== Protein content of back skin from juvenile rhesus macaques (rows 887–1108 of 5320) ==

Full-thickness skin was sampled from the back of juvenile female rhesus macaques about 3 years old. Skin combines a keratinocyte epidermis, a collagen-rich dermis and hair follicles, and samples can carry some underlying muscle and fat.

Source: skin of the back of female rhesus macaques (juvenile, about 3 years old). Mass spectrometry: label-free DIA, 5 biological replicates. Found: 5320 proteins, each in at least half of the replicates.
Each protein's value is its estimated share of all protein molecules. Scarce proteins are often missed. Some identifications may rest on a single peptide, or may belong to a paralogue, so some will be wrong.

gene_or_accession,protein_name,share (ppm),seen_in
A0A1D5QLD8,,69,3/5
EGK_18824,Glutathione reductase,69,5/5
EIF3F,Eukaryotic translation initiation factor 3 subunit F,69,5/5
DDOST,Dolichyl-diphosphooligosaccharide--protein glycosyltransferase 48 kDa subunit,68,5/5
ALDH1B1,aldehyde dehydrogenase (NAD(+)),68,5/5
TXNL1,Thioredoxin-like protein 1,68,5/5
A0A1D5Q082,,68,5/5
AKR1A1,Aldo-keto reductase family 1 member A1,68,5/5
ITGB4,Integrin beta,68,5/5
QDPR,Dihydropteridine reductase,68,5/5
A0A1D5QBF8,,68,5/5
ARPC3,Actin-related protein 2/3 complex subunit 3,67,5/5
USP14,Ubiquitin carboxyl-terminal hydrolase,67,5/5
A0A1D5Q473,,67,5/5
APMAP,Adipocyte plasma membrane-associated protein,67,5/5
DDAH1,Dimethylarginine dimethylaminohydrolase 1,67,5/5
OXSR1,Serine/threonine-protein kinase OSR1,66,5/5
PKP3,Plakophilin 3,66,5/5
SLC25A24,Mitochondrial adenyl nucleotide antiporter SLC25A24,66,5/5
ALDH7A1,Alpha-aminoadipic semialdehyde dehydrogenase,66,5/5
PSMA7,Proteasome subunit alpha type,66,5/5
ATP8,ATP synthase complex subunit 8,66,5/5
A0A1D5Q4P4,,66,5/5
PSMA3,Proteasome subunit alpha type,66,5/5
TLN2,Talin 2,66,5/5
CFH,Complement factor H,65,5/5
EGK_01280,Trichohyalin,65,5/5
EIF2S3,protein-synthesizing GTPase,65,5/5
MAPK13,Mitogen-activated protein kinase 13,65,5/5
RBBP4,"RB binding protein 4, chromatin remodeling factor",65,5/5
LDB3,LIM domain binding 3,65,3/5
LOC705696,Eukaryotic translation initiation factor 3 subunit C,65,5/5
CRABP1,Cellular retinoic acid binding protein 1,65,5/5
VPS26A,"VPS26, retromer complex component A",65,5/5
NIT2,Omega-amidase NIT2,65,5/5
GSTM3,Glutathione S-transferase,65,5/5
SSR1,Translocon-associated protein subunit alpha,64,5/5
GARS1,Glycine--tRNA ligase,64,5/5
PA2G4,Proliferation-associated protein 2G4,64,5/5
CAVIN2,Caveolae associated protein 2,64,5/5
PFDN1,Prefoldin subunit 1,64,4/5
EGK_11536,ADP-ribosylation factor,64,5/5
RPS6KA6,Ribosomal protein S6 kinase,64,3/5
IMPA1,Inositol-1-monophosphatase,64,5/5
A0A1D5Q3Z5,,64,5/5
LMAN2,"Lectin, mannose binding 2",64,5/5
SORBS3,Vinexin,64,5/5
ECI1,"Enoyl-CoA delta isomerase 1, mitochondrial",63,5/5
NMT1,Glycylpeptide N-tetradecanoyltransferase,63,5/5
APOA2,Apolipoprotein A-II,63,5/5
A0A1D5Q1D2,,63,5/5
DYNC1H1,Cytoplasmic dynein 1 heavy chain 1,63,5/5
TCAP,Telethonin,63,4/5
AHRR,Programmed cell death protein 6,63,5/5
G6PD,Glucose-6-phosphate 1-dehydrogenase,63,5/5
A0A1D5QQM1,,63,5/5
CCT7,T-complex protein 1 subunit eta,62,5/5
F6S4I0,,62,5/5
MATR3,Matrin-3,62,5/5
PC,Pyruvate carboxylase,62,5/5
A0A1D5QNX0,Small ribosomal subunit protein eS17,62,5/5
ATP5MF,"Pentatricopeptide repeat-containing protein 1, mitochondrial",62,5/5
A0A1D5QHG0,,62,5/5
A0A1D5Q8V1,,62,5/5
SRSF6,Serine and arginine rich splicing factor 6,62,5/5
NPEPPS,Aminopeptidase,62,5/5
CAST,Calpastatin,62,5/5
ATP6V1G1,V-type proton ATPase subunit G,62,5/5
NAP1L4,Nucleosome assembly protein 1 like 4,62,5/5
F6Y7M3,,62,5/5
SRI,Sorcin,62,5/5
ETF1,Eukaryotic peptide chain release factor subunit 1,62,5/5
CNFN,Cornifelin,62,4/5
STRBP,Spermatid perinuclear RNA-binding protein,62,5/5
A0A1D5QEC3,,62,5/5
A0A1D5Q145,,61,5/5
CPVL,Carboxypeptidase,61,5/5
CSRP3,Cysteine and glycine rich protein 3,61,3/5
NAPA,Alpha-soluble NSF attachment protein,61,5/5
A0A1D5Q9Z0,,61,5/5
COL5A1,Collagen type V alpha 1 chain,61,5/5
A0A1D5RGD0,,61,5/5
BTK,Mitochondrial import inner membrane translocase subunit,61,5/5
A0A1D5RAS1,,61,5/5
CASP14,Caspase-14,61,5/5
A0A1D5QE69,,61,5/5
OXCT1,Succinyl-CoA:3-ketoacid-coenzyme A transferase,61,5/5
CP,Ceruloplasmin,61,5/5
BDH1,"D-beta-hydroxybutyrate dehydrogenase, mitochondrial",60,5/5
EGK_15643,Phosphopentomutase,60,5/5
A0A1D5QB83,,60,5/5
VAPB,VAMP associated protein B and C,60,5/5
DDB1,DNA damage-binding protein 1,60,5/5
F7HI62,Microtubule-associated proteins 1A/1B light chain 3B,60,5/5
PDCD5,Programmed cell death protein 5,60,5/5
WARS1,Solute carrier family 25 member 47,60,5/5
SARS1,"Serine--tRNA ligase, cytoplasmic",60,5/5
GNB1,Guanine nucleotide-binding protein G(I)/G(S)/G(T) subunit beta-1,60,5/5
EGK_10731,Basal cell adhesion molecule,60,5/5
CDC37,Hsp90 co-chaperone Cdc37,60,5/5
A0A1D5QFW7,,60,5/5
TBC1D25,TBC1 domain family member 25,60,5/5
PCOLCE,Procollagen C-endopeptidase enhancer 1,60,5/5
RPS4Y1,40S ribosomal protein S4,59,5/5
A0A1D5Q6M9,,59,5/5
TMOD1,Tropomodulin 1,59,5/5
EGK_06964,Probable ATP-dependent RNA helicase DDX6,59,5/5
COPS6,COP9 signalosome complex subunit 6,59,5/5
A0A1D5QXC0,,59,5/5
EGK_05696,Interleukin-1,59,5/5
F6W0R2,,58,5/5
NUDT5,ADP-sugar pyrophosphatase,58,5/5
KCTD12,BTB/POZ domain-containing protein KCTD12,58,5/5
CACYBP,Calcyclin-binding protein,58,5/5
SCP2,Sterol carrier protein 2,58,5/5
A0A1D5QDJ1,,58,5/5
F6T0E0,,58,5/5
H9H423,,58,5/5
A0A1D5R2G8,,58,5/5
SORBS2,Sorbin and SH3 domain containing 2,58,5/5
TMOD3,Tropomodulin-3,58,5/5
EGK_04078,Leukotriene A(4) hydrolase,58,5/5
EGK_08060,Mitochondrial 2-oxoglutarate/malate carrier protein,57,5/5
HPRT1,Hypoxanthine phosphoribosyltransferase,57,5/5
SRSF9,Serine/arginine-rich splicing factor 9,57,5/5
A0A1D5Q0P6,,57,5/5
EGK_00295,Protein-arginine deiminase,57,5/5
C4BPA,Complement component 4 binding protein alpha,57,5/5
NUDT21,Cleavage and polyadenylation specificity factor subunit 5,57,5/5
F7F1P8,,57,5/5
EGK_16782,Lysyl oxidase homolog,57,5/5
EGK_03827,Prolow-density lipoprotein receptor-related protein 1,57,5/5
EGK_06622,E3 ubiquitin-protein ligase TRIM21,57,4/5
TECR,Very-long-chain enoyl-CoA reductase,57,5/5
EPRS1,Glutamyl-prolyl-tRNA synthetase 1,57,5/5
A0A1D5R0G7,,57,5/5
EGK_07498,Endoplasmic reticulum resident protein 44,57,5/5
H1FX,Histone H1x,56,5/5
TP53I3,Quinone oxidoreductase PIG3 isoform 1,56,5/5
CTNND1,Catenin delta 1,56,5/5
COPA,Coatomer subunit alpha,56,5/5
F7FBU3,,56,5/5
PAWR,Pro-apoptotic WT1 regulator,56,5/5
F6UFR3,,56,5/5
GSDMA,Gasdermin A,56,5/5
RPL7A,60S ribosomal protein L7a,56,5/5
CRABP2,Cellular retinoic acid-binding protein 2,56,5/5
A0A1D5Q4F9,,56,5/5
CORO1C,Coronin,56,5/5
RPL3,60S ribosomal protein L3,56,5/5
ADGRF4,Adhesion G protein-coupled receptor F4,56,5/5
CAPN2,Calpain-2 catalytic subunit,55,5/5
EGK_19911,Retinol-binding protein 4,55,5/5
CRIP2,Cysteine-rich protein 2,55,5/5
PSMD2,26S proteasome non-ATPase regulatory subunit 2,55,5/5
A0A1D5QBW7,,55,5/5
KPNB1,Importin subunit beta-1,55,5/5
A0A1D5QQF3,,55,5/5
SRSF4,Serine and arginine rich splicing factor 4,55,5/5
F7GX08,,55,5/5
LOC711104,RNA-binding protein Luc7-like,55,5/5
PABPC4,Polyadenylate-binding protein,55,5/5
APOA1BP,NAD(P)H-hydrate epimerase,55,5/5
PDAP1,PDGFA associated protein 1,55,5/5
A0A1D5RIU6,,55,5/5
SEC23A,Protein transport protein SEC23,55,5/5
RPL32,Ribosomal protein L32,55,5/5
RHOA,Ras homolog family member A,55,5/5
A0A1D5Q2C4,,54,5/5
RAD23B,UV excision repair protein RAD23,54,5/5
EGK_19348,Epiplakin,54,5/5
MTHFD1,"C-1-tetrahydrofolate synthase, cytoplasmic",54,5/5
A0A1D5QQW6,,54,5/5
H9Z620,,54,5/5
SAFB2,Scaffold attachment factor B2,54,5/5
F6RUW5,,54,5/5
SLC25A10,Mitochondrial dicarboxylate carrier,54,5/5
A0A1D5Q088,,54,5/5
SDHA,"Succinate dehydrogenase [ubiquinone] flavoprotein subunit, mitochondrial",54,5/5
A0A1D5Q4G7,,54,5/5
F7AEB1,,54,5/5
H9FN79,,54,5/5
SF3B3,Splicing factor 3B subunit 3,53,5/5
UFD1,Ubiquitin recognition factor in ER associated degradation 1,53,5/5
ATP6V1A,V-type proton ATPase catalytic subunit A,53,5/5
PFN2,Profilin,53,5/5
NDUFB4,NADH dehydrogenase [ubiquinone] 1 beta subcomplex subunit 4,53,5/5
MCAM,Cell surface glycoprotein MUC18,53,5/5
TPD52,Tumor protein D52 isoform 2,53,5/5
TTC17,Tetratricopeptide repeat protein 17,53,5/5
HMBS,Porphobilinogen deaminase,52,5/5
GALK1,Galactokinase,52,5/5
ARHGDIB,Rho GDP dissociation inhibitor beta,52,5/5
ALDH1L2,10-formyltetrahydrofolate dehydrogenase,52,5/5
GGCT,Gamma-glutamylcyclotransferase,52,5/5
SUCLG2,"Succinate--CoA ligase [GDP-forming] subunit beta, mitochondrial",52,5/5
GET3,"Guided entry of tail-anchored proteins factor 3, ATPase",52,5/5
A0A1D5QF56,,52,5/5
EGK_13320,Uncharacterized protein,52,5/5
F7H802,,52,5/5
A0A1D5QQY0,,52,5/5
A0A1D5QSP7,,51,5/5
ADSSL1,Adenylosuccinate synthetase isozyme 1,51,4/5
CSE1L,Exportin-2,51,5/5
SELENOH,Selenoprotein H,51,5/5
QARS1,Glutamine--tRNA ligase,51,5/5
EGK_15544,Transcriptional adapter,51,5/5
F7GJL7,,51,5/5
ILK,Scaffold protein ILK,51,5/5
WASF2,Wiskott-Aldrich syndrome protein family member,51,5/5
EGK_00378,Serine/arginine-rich splicing factor 10,51,5/5
GPD1L,Glycerol-3-phosphate dehydrogenase 1 like,51,5/5
A5HBA4,Tryptase,51,5/5
HINT1,Histidine triad nucleotide-binding protein 1,51,5/5
DARS1,"Aspartate--tRNA ligase, cytoplasmic",51,5/5
SERPINF1,Serpin family F member 1,51,5/5
HAGH,"Hydroxyacylglutathione hydrolase, mitochondrial",51,5/5
EGK_10578,"Delta(3,5)-Delta(2,4)-dienoyl-CoA isomerase, mitochondrial",51,5/5
F7GWY2,,51,5/5
ERLIN2,Erlin,51,5/5
PPP1CA,Serine/threonine-protein phosphatase,51,5/5
CNN3,Calponin,50,5/5